N-Benzylidenemethylamine

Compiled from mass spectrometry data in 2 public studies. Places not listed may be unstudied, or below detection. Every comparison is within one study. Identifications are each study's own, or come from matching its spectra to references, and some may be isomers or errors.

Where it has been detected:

mother bulb (Corydalis yanhusuo) | 1 study
son bulb (Corydalis yanhusuo) | 1 study
fruit (Eriobotrya japonica) | 1 study

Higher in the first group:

mother bulbs of field-grown Corydalis yanhusuo | maturity period vs expansion period | 4.3-fold (n=3)
son bulbs of field-grown Corydalis yanhusuo | maturity period vs expansion period | 3.1-fold (n=3)